== Atg9b (Autophagy-related protein 9B) in Mus musculus ==

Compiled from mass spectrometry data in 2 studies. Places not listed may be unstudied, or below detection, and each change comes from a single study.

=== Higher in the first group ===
  Foxn1 overexpression vs GFP control, both in hypoxia, in cultured mouse keratinocytes co-cultured with dermal fibroblasts: 1.7-fold

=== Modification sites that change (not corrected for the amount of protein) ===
  S783 phosphorylation (Q6EBV9): Fgfr2 lacking exon 18 overexpression vs GFP, in mouse NMuMG mammary epithelial cells stably expressing the indicated construct: 1.9-fold higher (n=4)
  S783 phosphorylation (Q6EBV9): Fgfr2 lacking exon 18 vs full-length Fgfr2, in mouse NMuMG mammary epithelial cells stably expressing the indicated construct: 2.3-fold higher (n=4)
  S783 phosphorylation (Q6EBV9): Fgfr2 lacking exon 18 fused to Bicc1 vs full-length Fgfr2 fused to Bicc1, in mouse NMuMG mammary epithelial cells stably expressing the indicated construct: 3.3-fold higher (n=3)